## Protein abundance in human HEK293 embryonic kidney cells (1 to 274 of 6598)

HEK293 cells are a transformed human embryonic kidney line widely used for protein expression and cell biology; they carry several neuronal features. Cells were grown in DMEM with fetal bovine serum, harvested subconfluent and lysed whole in hot SDS buffer before label-free shotgun proteomics, as part of a survey of eleven human cell lines.

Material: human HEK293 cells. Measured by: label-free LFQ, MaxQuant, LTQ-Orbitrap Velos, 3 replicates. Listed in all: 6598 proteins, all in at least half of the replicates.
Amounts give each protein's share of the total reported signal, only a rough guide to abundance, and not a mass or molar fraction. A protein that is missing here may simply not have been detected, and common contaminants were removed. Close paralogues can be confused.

Gene	Description	Amount (%)
HSPA1	Heat shock 70 kDa protein 1/2	0.66
HSP90AB1/HSP90AB3P	Heat shock protein HSP 90-beta	0.55
PARP1	Poly [ADP-ribose] polymerase 1	0.54
EEF2	Elongation factor 2	0.54
CKB	Creatine kinase B-type	0.53
UBA1	Ubiquitin-like modifier-activating enzyme 1	0.5
DYNC1H1	Cytoplasmic dynein 1 heavy chain 1	0.48
FASN	Fatty acid synthase	0.45
EEF1A1	Elongation factor 1-alpha 1	0.44
HSP90AA1	Heat shock protein HSP 90-alpha	0.39
HNRNPU	Heterogeneous nuclear ribonucleoprotein U	0.37
PTBP1	Polypyrimidine tract-binding protein 1	0.36
CCT5	T-complex protein 1 subunit epsilon	0.36
PPP1CA	Serine/threonine-protein phosphatase PP1-alpha catalytic subunit	0.33
HNRNPK	Heterogeneous nuclear ribonucleoprotein K	0.33
NCL	Nucleolin	0.33
HSPA8	Heat shock cognate 71 kDa protein	0.32
CLTC	Clathrin heavy chain 1	0.31
GART	Trifunctional purine biosynthetic protein adenosine-3	0.3
TCP1	T-complex protein 1 subunit alpha	0.29
SSB	Lupus La protein	0.28
MYH9	Myosin-9	0.28
HNRNPH1	Heterogeneous nuclear ribonucleoprotein H	0.28
RPL6	Large ribosomal subunit protein eL6	0.28
SYNCRIP	Heterogeneous nuclear ribonucleoprotein Q	0.27
HSPD1	60 kDa heat shock protein, mitochondrial	0.27
CCT3	T-complex protein 1 subunit gamma	0.27
PKM	Pyruvate kinase PKM	0.27
PPIA	Peptidyl-prolyl cis-trans isomerase A	0.27
HSPA4	Heat shock 70 kDa protein 4	0.26
HNRNPA3	Heterogeneous nuclear ribonucleoprotein A3	0.25
LDHB	L-lactate dehydrogenase B chain	0.25
EIF4G1	Eukaryotic translation initiation factor 4 gamma 1	0.24
ANXA5	Annexin A5	0.24
H2BC4/H2BC14	Histone H2B type 1-C/E/F/G/I	0.24
TUBB4B	Tubulin beta-4B chain	0.24
ILF3	Interleukin enhancer-binding factor 3	0.24
VIM	Vimentin	0.23
HSPA5	Endoplasmic reticulum chaperone BiP	0.23
MATR3	Putative uncharacterized protein MATR3	0.22
MTHFD1	C-1-tetrahydrofolate synthase, cytoplasmic	0.22
EIF4A1	Eukaryotic initiation factor 4A-I	0.22
RPS3A	Small ribosomal subunit protein eS1	0.22
RACK1	Small ribosomal subunit protein RACK1	0.22
RPL4	Large ribosomal subunit protein uL4	0.21
SNRNP200	U5 small nuclear ribonucleoprotein 200 kDa helicase	0.21
PRKDC	DNA-dependent protein kinase catalytic subunit	0.21
RPL15	Large ribosomal subunit protein eL15	0.21
XRCC6	X-ray repair cross-complementing protein 6	0.21
PGAM1	Phosphoglycerate mutase 1	0.21
RPS8	Small ribosomal subunit protein eS8	0.21
STIP1	Stress-induced-phosphoprotein 1	0.21
ACTN4	Alpha-actinin-4	0.21
HSPA9	Stress-70 protein, mitochondrial	0.2
GAPDH	Glyceraldehyde-3-phosphate dehydrogenase	0.2
RPS4X	Small ribosomal subunit protein eS4, X isoform	0.2
HNRNPA2B1	Heterogeneous nuclear ribonucleoproteins A2/B1	0.2
ATP5F1B	ATP synthase F(1) complex subunit beta, mitochondrial	0.2
OLA1	Obg-like ATPase 1	0.2
DHX15	ATP-dependent RNA helicase DHX15	0.2
RPL3	Large ribosomal subunit protein uL3	0.2
HNRNPL	Heterogeneous nuclear ribonucleoprotein L	0.19
LMNB1	Lamin-B1	0.19
CCT2	T-complex protein 1 subunit beta	0.19
PRDX2	Peroxiredoxin-2	0.19
PPP2R1A	Serine/threonine-protein phosphatase 2A 65 kDa regulatory subunit A alpha isoform	0.19
CACYBP	Calcyclin-binding protein	0.19
MYH10	Myosin-10	0.18
PRPF8	Pre-mRNA-processing-splicing factor 8	0.18
ALDOA	Fructose-bisphosphate aldolase A	0.18
FLNA	Filamin-A	0.18
TRIM28	Transcription intermediary factor 1-beta	0.18
AHSA1	Activator of 90 kDa heat shock protein ATPase homolog 1	0.18
P4HB	Protein disulfide-isomerase	0.18
PRDX1	Peroxiredoxin-1	0.17
EPRS1	Bifunctional glutamate/proline--tRNA ligase	0.17
HNRNPR	Heterogeneous nuclear ribonucleoprotein R	0.17
ENO1	Alpha-enolase	0.17
TUFM	Elongation factor Tu, mitochondrial	0.17
RPS27A	Ubiquitin-ribosomal protein eS31 fusion protein	0.17
SET	Protein SET	0.17
UBE2L3	Ubiquitin-conjugating enzyme E2 L3	0.17
CALM	cDNA FLJ75174, highly similar to Homo sapiens calmodulin 1 (phosphorylase kinase, delta), mRNA	0.16
CANX	Calnexin	0.16
KPNB1	Importin subunit beta-1	0.16
RTCB	RNA-splicing ligase RtcB homolog	0.16
PA2G4	Proliferation-associated protein 2G4	0.16
TARS1	Threonine--tRNA ligase 1, cytoplasmic	0.16
C1QBP	Complement component 1 Q subcomponent-binding protein, mitochondrial	0.16
COPA	Coatomer subunit alpha	0.15
ASNS	Asparagine synthetase [glutamine-hydrolyzing]	0.15
RPS2	Small ribosomal subunit protein uS5	0.15
EIF3A	Eukaryotic translation initiation factor 3 subunit A	0.15
FKBP3	Peptidyl-prolyl cis-trans isomerase FKBP3	0.15
DDX21	Nucleolar RNA helicase 2	0.15
YARS1	Tyrosine--tRNA ligase, cytoplasmic	0.15
RPSA	Small ribosomal subunit protein uS2	0.15
HNRNPC	Heterogeneous nuclear ribonucleoproteins C1/C2	0.15
CALR	Calreticulin	0.15
H2BC21	Histone H2B type 2-E	0.15
DDX5	Probable ATP-dependent RNA helicase DDX5	0.15
FKBP4	Peptidyl-prolyl cis-trans isomerase FKBP4	0.15
LRPPRC	Leucine-rich PPR motif-containing protein, mitochondrial	0.14
EIF3B	Eukaryotic translation initiation factor 3 subunit B	0.14
HSP90B1	Endoplasmin	0.14
RPLP2	Large ribosomal subunit protein P2	0.14
H2AC11/H2AC18/H2AC20/…	Histone H2A type 1	0.14
TPI1	Triosephosphate isomerase	0.14
GDI2	Rab GDP dissociation inhibitor beta	0.14
AARS1	Alanine--tRNA ligase, cytoplasmic	0.14
PGK1	Phosphoglycerate kinase 1	0.14
RBBP7	Histone-binding protein RBBP7	0.13
PSMD3	26S proteasome non-ATPase regulatory subunit 3	0.13
XPO1	Exportin-1	0.13
RPS5	Small ribosomal subunit protein uS7	0.13
CCT8	T-complex protein 1 subunit theta	0.13
EIF3C/EIF3CL	Eukaryotic translation initiation factor 3 subunit C	0.13
SHMT2	Serine hydroxymethyltransferase, mitochondrial	0.13
ARF1	ADP-ribosylation factor 1	0.13
CCT6A	T-complex protein 1 subunit zeta	0.13
GCN1	Stalled ribosome sensor GCN1	0.13
DDB1	DNA damage-binding protein 1	0.13
RPL30	Large ribosomal subunit protein eL30	0.13
PSMC6	26S proteasome regulatory subunit 10B	0.13
ACLY	ATP-citrate synthase	0.13
PRDX6	Peroxiredoxin-6	0.13
EIF5A/EIF5AL1	Eukaryotic translation initiation factor 5A-1	0.13
CA2	Carbonic anhydrase 2	0.13
CCT7	T-complex protein 1 subunit eta	0.12
PDIA3	Protein disulfide-isomerase A3	0.12
PPA1	Inorganic pyrophosphatase	0.12
CSE1L	Exportin-2	0.12
CCT4	T-complex protein 1 subunit delta	0.12
CFL1	Cofilin-1	0.12
RPL13A	Large ribosomal subunit protein uL13	0.12
SPTBN1	Spectrin beta chain, non-erythrocytic 1	0.12
HSPH1	Heat shock protein 105 kDa	0.12
NPM1	Nucleophosmin	0.12
DHX9	ATP-dependent RNA helicase A	0.12
SND1	Staphylococcal nuclease domain-containing protein 1	0.12
ATP5F1A	ATP synthase F(1) complex subunit alpha, mitochondrial	0.12
NPEPPS	Puromycin-sensitive aminopeptidase	0.12
SERBP1	SERPINE1 mRNA-binding protein 1	0.12
RAN	GTP-binding nuclear protein Ran	0.12
YWHAE	14-3-3 protein epsilon	0.12
GANAB	Neutral alpha-glucosidase AB	0.12
IQGAP1	Ras GTPase-activating-like protein IQGAP1	0.12
SFPQ	Splicing factor, proline- and glutamine-rich	0.12
EIF3I	Eukaryotic translation initiation factor 3 subunit I	0.12
SPTAN1	Spectrin alpha chain, non-erythrocytic 1	0.12
RPS3	Small ribosomal subunit protein uS3	0.12
LDHA	L-lactate dehydrogenase A chain	0.12
SERPINH1	Serpin H1	0.12
MCM2	DNA replication licensing factor MCM2	0.12
H4C1	Histone H4	0.12
HNRNPF	Heterogeneous nuclear ribonucleoprotein F	0.12
FH	Fumarate hydratase, mitochondrial	0.11
HADHA	Trifunctional enzyme subunit alpha, mitochondrial	0.11
NME2	Nucleoside diphosphate kinase B	0.11
ACAT2	Acetyl-CoA acetyltransferase, cytosolic	0.11
CBX3	Chromobox protein homolog 3	0.11
APEX1	DNA repair nuclease/redox regulator APEX1	0.11
DDX39A	ATP-dependent RNA helicase DDX39A	0.11
IMPDH2	Inosine-5'-monophosphate dehydrogenase 2	0.11
STRAP	Serine-threonine kinase receptor-associated protein	0.11
PSMD2	26S proteasome non-ATPase regulatory subunit 2	0.11
HNRNPM	Heterogeneous nuclear ribonucleoprotein M	0.11
TALDO1	Transaldolase	0.11
PSMA6	Proteasome subunit alpha type-6	0.11
PABPC1/PABPC3	Polyadenylate-binding protein 1	0.11
CAND1	Cullin-associated NEDD8-dissociated protein 1	0.11
VCP	Transitional endoplasmic reticulum ATPase	0.11
MCM6	DNA replication licensing factor MCM6	0.11
HMGB1/HMGB1P1	High mobility group protein B1	0.11
PYGL	Glycogen phosphorylase, liver form	0.11
PAICS	Bifunctional phosphoribosylaminoimidazole carboxylase/phosphoribosylaminoimidazole succinocarboxamide synthetase	0.11
RPL10A	Large ribosomal subunit protein uL1	0.11
EEF1G	Elongation factor 1-gamma	0.1
IPO5	Importin-5	0.1
TRAP1	Heat shock protein 75 kDa, mitochondrial	0.1
RPL5	Large ribosomal subunit protein uL18	0.1
YWHAQ	14-3-3 protein theta	0.1
DDX1	ATP-dependent RNA helicase DDX1	0.1
ETF1	Eukaryotic peptide chain release factor subunit 1	0.1
HNRNPD	Heterogeneous nuclear ribonucleoprotein D0	0.1
NASP	Nuclear autoantigenic sperm protein	0.1
EFTUD2	116 kDa U5 small nuclear ribonucleoprotein component	0.1
H1-2	Histone H1.2	0.1
RPLP0/RPLP0P6	Large ribosomal subunit protein uL10	0.1
HACD3	Very-long-chain (3R)-3-hydroxyacyl-CoA dehydratase 3	0.1
PEBP1	Phosphatidylethanolamine-binding protein 1	0.1
HDGF	Hepatoma-derived growth factor	0.1
MCM4	DNA replication licensing factor MCM4	0.099
NEFL	Neurofilament light polypeptide	0.099
RANBP2	E3 SUMO-protein ligase RanBP2	0.099
PLS3	Plastin-3	0.099
HNRNPA1	Heterogeneous nuclear ribonucleoprotein A1	0.099
PDIA4	Protein disulfide-isomerase A4	0.099
SRSF1	Serine/arginine-rich splicing factor 1	0.098
DDX17	Probable ATP-dependent RNA helicase DDX17	0.098
SNRNP70	U1 small nuclear ribonucleoprotein 70 kDa	0.097
PSMD13	26S proteasome non-ATPase regulatory subunit 13	0.096
GMPS	GMP synthase [glutamine-hydrolyzing]	0.096
COPB2	Coatomer subunit beta'	0.096
LTA4H	Leukotriene A-4 hydrolase	0.095
RPS13	Small ribosomal subunit protein uS15	0.095
ACO2	Aconitate hydratase, mitochondrial	0.095
FHL1	Four and a half LIM domains protein 1	0.095
RPN1	Dolichyl-diphosphooligosaccharide--protein glycosyltransferase subunit 1	0.094
RPS9	Small ribosomal subunit protein uS4	0.094
TKT	Transketolase	0.092
RPS11	Small ribosomal subunit protein uS17	0.092
G3BP1	Ras GTPase-activating protein-binding protein 1	0.092
SF3B1	Splicing factor 3B subunit 1	0.091
U2AF2	Splicing factor U2AF 65 kDa subunit	0.091
CBX5	Chromobox protein homolog 5	0.091
UQCRC1	Cytochrome b-c1 complex subunit 1, mitochondrial	0.091
GPI	Glucose-6-phosphate isomerase	0.091
ALYREF	THO complex subunit 4	0.09
NONO	Non-POU domain-containing octamer-binding protein	0.09
PSMA7	Proteasome subunit alpha type-7	0.09
NAT10	RNA cytidine acetyltransferase	0.09
RPL27	Large ribosomal subunit protein eL27	0.09
TNPO1	Transportin-1	0.09
SMC3	Structural maintenance of chromosomes protein 3	0.089
MDH2	Malate dehydrogenase, mitochondrial	0.089
MAT2A	S-adenosylmethionine synthase isoform type-2	0.089
RARS1	Arginine--tRNA ligase, cytoplasmic	0.088
PCMT1	Protein-L-isoaspartate(D-aspartate) O-methyltransferase	0.087
SF3A3	Splicing factor 3A subunit 3	0.087
FLNB	Filamin-B	0.087
HNRNPUL2	Heterogeneous nuclear ribonucleoprotein U-like protein 2	0.086
KHSRP	Far upstream element-binding protein 2	0.085
RPS6	Small ribosomal subunit protein eS6	0.085
FUS	RNA-binding protein FUS	0.084
SLC25A5	ADP/ATP translocase 2	0.083
SMARCA5	SWI/SNF-related matrix-associated actin-dependent regulator of chromatin subfamily A member 5	0.083
CDC5L	Cell division cycle 5-like protein	0.083
SAE1	SUMO-activating enzyme subunit 1	0.083
AK2	Adenylate kinase 2, mitochondrial	0.083
XRCC5	X-ray repair cross-complementing protein 5	0.082
PSMD1	26S proteasome non-ATPase regulatory subunit 1	0.082
MACROH2A1	Core histone macro-H2A.1	0.081
IARS1	Isoleucine--tRNA ligase, cytoplasmic	0.081
WDR1	WD repeat-containing protein 1	0.081
GARS	Uncharacterized protein GARS	0.081
AHCY	Adenosylhomocysteinase	0.08
HARS1	Histidine--tRNA ligase, cytoplasmic	0.08
FLNC	Filamin-C	0.08
NEFM	Neurofilament medium polypeptide	0.08
RPL23A	Large ribosomal subunit protein uL23	0.08
SF3B2	Splicing factor 3B subunit 2	0.078
RBBP4	Histone-binding protein RBBP4	0.078
AKR1B1	Aldo-keto reductase family 1 member B1	0.078
AIFM1	Apoptosis-inducing factor 1, mitochondrial	0.078
MTREX	Exosome RNA helicase MTR4	0.078
NOP58	Nucleolar protein 58	0.078
PRKCSH	Glucosidase 2 subunit beta	0.078
DLD	Dihydrolipoyl dehydrogenase, mitochondrial	0.078
PSMC2	26S proteasome regulatory subunit 7	0.078
PRKCA	Protein kinase C alpha type	0.078
ANXA6	Annexin A6, isoform CRA_c	0.078
PGD	6-phosphogluconate dehydrogenase, decarboxylating	0.078
CHD4	Chromodomain-helicase-DNA-binding protein 4	0.078
PHB1	Prohibitin 1	0.078
LMNA	Prelamin-A/C	0.077
LARS1	Leucine--tRNA ligase, cytoplasmic	0.077
TUBB2A	Tubulin beta-2A chain	0.077
PSMA4	Proteasome subunit alpha type-4	0.077
DBI	Acyl-CoA-binding protein	0.077
ALDH18A1	Delta-1-pyrroline-5-carboxylate synthase	0.077
RBMX	RNA-binding motif protein, X chromosome	0.077
ATP2A2	Sarcoplasmic/endoplasmic reticulum calcium ATPase 2	0.076
AHNAK	Neuroblast differentiation-associated protein AHNAK	0.076

Brain-type creatine kinase (CKB) ranks among the most abundant proteins, consistent with the neuronal-like character often noted for HEK293. RNA-binding hnRNPs, chaperonins and purine biosynthesis (GART) are prominent, reflecting a rapidly proliferating line.